**Lipid species detected in the SB canine cancer cell line by negative-mode LC-MS**

SB is a canine tumour cell line from a published panel, grown in RPMI with serum. Its lipids were extracted and profiled by untargeted reversed-phase LC-MS in negative ion mode. Lipid composition was recorded to help explain which canine cancer lines are sensitive to ferroptosis, a cell death driven by peroxidation of polyunsaturated membrane lipids.

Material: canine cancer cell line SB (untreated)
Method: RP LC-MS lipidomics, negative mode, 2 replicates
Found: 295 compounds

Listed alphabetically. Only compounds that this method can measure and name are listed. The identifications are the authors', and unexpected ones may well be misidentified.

| compound | detected in |
| --- | --- |
| Arachidonic acid | 2/2 |
| CL 16:0_16:1_18:1_18:1 | 2/2 |
| CL 16:1_16:1_18:1_18:1 | 2/2 |
| CL 16:1_16:1_18:1_18:2 | 2/2 |
| CL 16:1_16:1_18:1_20:4 (tentative) | 1/2 |
| CL 16:1_16:1_18:1_22:4 (tentative) | 2/2 |
| CL 16:1_18:1_18:1_18:1 | 2/2 |
| CL 16:1_18:1_18:1_18:2 | 2/2 |
| CL 18:1_18:1_18:1_18:1 | 2/2 |
| CL 18:1_18:1_18:1_18:2 | 2/2 |
| CL 18:1_18:1_18:2_18:2 | 2/2 |
| DHA | 2/2 |
| Eicosatrienoic acid | 2/2 |
| EPA | 2/2 |
| FA 18:1 | 2/2 |
| FA 20:2 | 2/2 |
| LPC 16:0 | 2/2 |
| LPC 16:1 | 2/2 |
| LPC 18:0 | 2/2 |
| LPC 18:1 | 2/2 |
| LPE 16:0 | 2/2 |
| LPE 16:1 | 2/2 |
| LPE 18:0 | 2/2 |
| LPE 18:1 | 2/2 |
| LPE 20:2 | 2/2 |
| LPE 20:4 | 2/2 |
| LPE 22:4 | 2/2 |
| LPE 22:5 | 2/2 |
| LPE O-18:1 | 2/2 |
| LPE P-16:0 | 2/2 |
| LPE P-20:0 | 2/2 |
| LPG 18:1 | 2/2 |
| LPG 22:6 | 2/2 |
| LPI 18:0 | 2/2 |
| LPI 18:1 | 2/2 |
| LPI 20:3 | 2/2 |
| LPI 20:4 | 2/2 |
| LPS 18:1 | 2/2 |
| Palmitic acid | 2/2 |
| PC 14:0_16:0 | 2/2 |
| PC 14:0_16:1 | 2/2 |
| PC 14:1_20:4 | 2/2 |
| PC 15:0_16:0 | 2/2 |
| PC 15:0_16:1 | 2/2 |
| PC 15:1_16:1 | 2/2 |
| PC 15:1_18:2 | 2/2 |
| PC 16:0_16:0 | 2/2 |
| PC 16:0_16:1 | 2/2 |
| PC 16:0_17:1 | 2/2 |
| PC 16:0_18:0 | 2/2 |
| PC 16:0_18:1 | 2/2 |
| PC 16:0_18:3 | 2/2 |
| PC 16:0_20:0 | 2/2 |
| PC 16:0_20:3 | 2/2 |
| PC 16:0_20:4 | 2/2 |
| PC 16:0_20:5 | 2/2 |
| PC 16:0_22:1 | 2/2 |
| PC 16:0_22:6 | 2/2 |
| PC 16:0_24:1 | 2/2 |
| PC 16:1_16:1 | 2/2 |
| PC 16:1_17:1 | 2/2 |
| PC 16:1_18:1 | 2/2 |
| PC 16:1_18:2 | 2/2 |
| PC 16:1_18:3 | 2/2 |
| PC 16:1_20:4 | 2/2 |
| PC 16:1_20:5 | 2/2 |
| PC 16:1_22:6 | 2/2 |
| PC 17:0_18:0 | 2/2 |
| PC 17:1_18:1 | 2/2 |
| PC 17:1_20:2 | 2/2 |
| PC 17:1_20:4 | 2/2 |
| PC 18:0_18:1 | 2/2 |
| PC 18:0_18:3 | 2/2 |
| PC 18:0_18:4 | 2/2 |
| PC 18:0_20:4 | 2/2 |
| PC 18:0_20:5 | 2/2 |
| PC 18:0_22:3 | 2/2 |
| PC 18:0_22:4 | 2/2 |
| PC 18:0_22:5 | 2/2 |
| PC 18:0_22:6 | 2/2 |
| PC 18:0_24:4 | 1/2 |
| PC 18:1_18:1 | 2/2 |
| PC 18:1_18:2 | 2/2 |
| PC 18:1_19:0 | 2/2 |
| PC 18:1_19:1 | 2/2 |
| PC 18:1_20:1 | 2/2 |
| PC 18:1_20:2 | 2/2 |
| PC 18:1_20:4 | 2/2 |
| PC 18:1_20:5 | 2/2 |
| PC 18:1_22:1 | 2/2 |
| PC 18:1_22:2 | 2/2 |
| PC 18:1_22:4 | 2/2 |
| PC 18:1_22:5 | 2/2 |
| PC 18:1_22:6 | 2/2 |
| PC 18:1_24:0 | 2/2 |
| PC 18:1_24:1 | 2/2 |
| PC 18:1_24:2 | 2/2 |
| PC 19:0_20:2 | 2/2 |
| PC 20:1_20:3 | 2/2 |
| PC 20:3_20:4 | 2/2 |
| PC 20:4_20:4 | 2/2 |
| PC 20:4_22:5 | 1/2 |
| PC O-16:0/14:0 | 2/2 |
| PC O-16:0/16:0 | 2/2 |
| PC O-16:0/16:1 | 2/2 |
| PC O-16:0/20:4 | 2/2 |
| PC O-16:0/22:1 | 2/2 |
| PC O-16:1/18:1 | 2/2 |
| PC O-18:0/16:0 | 2/2 |
| PC O-18:0/18:1 | 2/2 |
| PC O-18:0/20:4 | 2/2 |
| PC O-18:0/22:1 | 2/2 |
| PC O-18:0/22:4 | 2/2 |
| PC O-18:1/16:0 | 2/2 |
| PC O-18:1/16:1 | 2/2 |
| PC O-18:1/20:4 | 2/2 |
| PC O-20:0/16:0 | 2/2 |
| PC O-22:0/16:0 | 2/2 |
| PC P-16:0/16:0 | 2/2 |
| PC P-16:0/20:4 | 2/2 |
| PC P-16:1/18:1 | 2/2 |
| PC P-16:1/20:4 | 2/2 |
| PC P-16:1/22:4 | 2/2 |
| PC P-18:1/20:4 | 2/2 |
| PE 14:0_16:0 | 2/2 |
| PE 14:0_16:1 | 2/2 |
| PE 14:0_20:4 | 2/2 |
| PE 16:0/16:0 | 2/2 |
| PE 16:0_16:1 | 2/2 |
| PE 16:0_17:1 | 2/2 |
| PE 16:0_18:0 | 2/2 |
| PE 16:0_18:1 | 2/2 |
| PE 16:0_18:3 | 2/2 |
| PE 16:0_20:3 | 2/2 |
| PE 16:0_20:4 | 2/2 |
| PE 16:0_20:5 | 2/2 |
| PE 16:0_22:6 | 2/2 |
| PE 16:1_16:1 | 2/2 |
| PE 16:1_17:1 | 2/2 |
| PE 16:1_18:1 | 2/2 |
| PE 16:1_18:2 | 2/2 |
| PE 16:1_20:3 | 2/2 |
| PE 16:1_20:4 | 2/2 |
| PE 16:1_22:5 | 2/2 |
| PE 16:1_22:6 | 2/2 |
| PE 17:0_18:0 | 2/2 |
| PE 17:0_20:3 | 2/2 |
| PE 17:0_20:4 | 2/2 |
| PE 17:1_18:1 | 2/2 |
| PE 18:0_18:1 | 2/2 |
| PE 18:0_18:2 | 2/2 |
| PE 18:0_20:1 | 2/2 |
| PE 18:0_20:2 | 2/2 |
| PE 18:0_20:4 | 2/2 |
| PE 18:0_20:5 | 2/2 |
| PE 18:0_22:4 | 2/2 |
| PE 18:0_22:5 | 2/2 |
| PE 18:0_22:6 | 2/2 |
| PE 18:0_24:4 | 2/2 |
| PE 18:0_24:5 (tentative) | 2/2 |
| PE 18:1/18:1 | 2/2 |
| PE 18:1_18:2 | 2/2 |
| PE 18:1_19:0 | 2/2 |
| PE 18:1_20:1 | 2/2 |
| PE 18:1_20:2 | 2/2 |
| PE 18:1_20:4 | 2/2 |
| PE 18:1_20:5 | 2/2 |
| PE 18:1_22:0 | 2/2 |
| PE 18:1_22:1 | 2/2 |
| PE 18:1_22:6 | 2/2 |
| PE 18:1_24:0 | 2/2 |
| PE 18:1_24:1 | 2/2 |
| PE 18:2_24:0 | 2/2 |
| PE 18:2_24:1 | 2/2 |
| PE 19:0_20:2 | 2/2 |
| PE 20:0_20:4 | 2/2 |
| PE 20:2_22:2 | 1/2 |
| PE 20:3_24:0 | 2/2 |
| PE 20:4_22:0 | 2/2 |
| PE 20:4_24:0 | 2/2 |
| PE 20:4_24:1 | 2/2 |
| PE O-16:0/18:1 | 2/2 |
| PE O-16:0/20:2 | 2/2 |
| PE O-16:1/16:1 | 2/2 |
| PE O-16:1/18:1 | 2/2 |
| PE O-18:0/16:0 | 2/2 |
| PE O-18:0/20:2 | 2/2 |
| PE O-18:0/20:3 | 2/2 |
| PE O-18:0/22:2 | 2/2 |
| PE O-18:1/16:0 | 2/2 |
| PE O-18:1/18:1 | 2/2 |
| PE O-18:1/20:0 | 2/2 |
| PE O-18:1/20:1 | 2/2 |
| PE O-18:1/20:2 | 2/2 |
| PE O-18:1/22:0 | 1/2 |
| PE O-18:1/22:1 | 2/2 |
| PE O-18:1/22:2 | 2/2 |
| PE O-18:1/22:4 | 2/2 |
| PE O-20:1/16:0 | 2/2 |
| PE O-20:1/22:4 | 2/2 |
| PE O-22:1/20:4 | 2/2 |
| PE P-16:0/17:1 | 2/2 |
| PE P-16:0/20:4 | 2/2 |
| PE P-16:0/20:5 | 2/2 |
| PE P-16:0/22:4 | 2/2 |
| PE P-16:1/20:4 | 2/2 |
| PE P-18:0/17:1 | 2/2 |
| PE P-18:0/19:1 | 2/2 |
| PE P-18:0/20:4 | 2/2 |
| PE P-18:0/20:5 | 2/2 |
| PE P-18:0/22:5 | 2/2 |
| PE P-18:1/16:1 | 2/2 |
| PE P-18:1/18:1 | 2/2 |
| PE P-18:1/18:2 | 1/2 |
| PE P-18:1/20:2 | 2/2 |
| PE P-18:1/20:4 | 2/2 |
| PE P-18:1/20:5 | 2/2 |
| PE P-18:1/22:2 | 2/2 |
| PE P-18:1/22:4 | 2/2 |
| PE P-18:1/22:5 | 2/2 |
| PE P-18:1/22:6 | 2/2 |
| PE P-20:0/20:4 | 2/2 |
| PE P-20:0/22:6 | 2/2 |
| PE P-20:1/22:1 | 2/2 |
| PE P-20:1/22:2 | 2/2 |
| PE P-20:1/22:5 | 2/2 |
| PE P-22:1/20:4 | 2/2 |
| PG 14:0_18:1 | 2/2 |
| PG 16:0/16:0 | 2/2 |
| PG 16:1_22:6 | 2/2 |
| PG 18:1/18:1 | 2/2 |
| PG 18:1_18:2 | 2/2 |
| PG 18:2_22:6 | 2/2 |
| PI 14:1_18:0 | 2/2 |
| PI 16:0_18:1 | 2/2 |
| PI 16:0_20:3 | 2/2 |
| PI 16:0_20:4 | 2/2 |
| PI 16:0_22:6 | 2/2 |
| PI 16:0_24:4 | 2/2 |
| PI 16:1_18:1 | 2/2 |
| PI 16:1_20:4 | 2/2 |
| PI 17:0_18:0 | 1/2 |
| PI 17:0_20:4 | 2/2 |
| PI 18:0_18:1 | 2/2 |
| PI 18:0_18:2 | 2/2 |
| PI 18:0_20:4 | 2/2 |
| PI 18:0_22:3 | 2/2 |
| PI 18:0_22:4 | 2/2 |
| PI 18:0_22:6 | 2/2 |
| PI 18:1_18:1 | 2/2 |
| PI 18:1_20:2 | 2/2 |
| PI 18:1_20:3 | 2/2 |
| PI 18:1_20:4 | 2/2 |
| PI 18:1_20:5 | 2/2 |
| PI 18:1_22:5 | 2/2 |
| PI 18:1_22:6 | 2/2 |
| PI O-18:1_20:4 | 2/2 |
| PS 16:0_16:0 | 2/2 |
| PS 16:0_16:1 | 2/2 |
| PS 16:0_18:0 | 2/2 |
| PS 16:0_20:3 | 2/2 |
| PS 16:0_20:4 | 1/2 |
| PS 16:1_18:1 | 2/2 |
| PS 16:1_19:1 | 2/2 |
| PS 17:1_18:0 | 2/2 |
| PS 18:0_18:1 | 2/2 |
| PS 18:0_20:1 | 2/2 |
| PS 18:0_20:2 | 2/2 |
| PS 18:0_20:3 | 2/2 |
| PS 18:0_22:4 | 2/2 |
| PS 18:0_24:6 | 2/2 |
| PS 18:1_18:1 | 2/2 |
| PS 18:1_18:2 | 2/2 |
| PS 18:1_18:4 | 2/2 |
| PS 18:1_19:1 | 2/2 |
| PS 18:1_20:4 | 2/2 |
| PS 18:1_22:0 | 2/2 |
| PS 18:1_22:1 | 2/2 |
| PS 18:1_24:0 | 2/2 |
| PS 18:1_24:1 | 2/2 |
| PS 18:2_20:3 | 2/2 |
| PS 19:1_20:4 (tentative) | 2/2 |
| PS 20:1_20:2 | 2/2 |
| PS 20:3_20:3 | 2/2 |
| PS 20:3_20:4 | 2/2 |
| PS 20:3_22:5 | 2/2 |
| PS 20:3_22:6 | 2/2 |
| PS 20:4_24:1 | 2/2 |
| PS O-18:1_16:1 | 2/2 |
| PS O-18:1_18:1 | 2/2 |
| PS O-18:1_20:4 | 2/2 |
| PS P-18:1_16:1 | 2/2 |
| PS P-18:1_18:1 | 2/2 |
| PS P-18:1_20:4 | 2/2 |
| Stearic acid | 2/2 |

Phosphatidylglycerol species are fewer here than PC, PE, PI, PS or cardiolipin species. Phosphatidylethanolamine is represented by many diacyl, ether and plasmalogen species with arachidonate, adrenate and docosahexaenoate chains.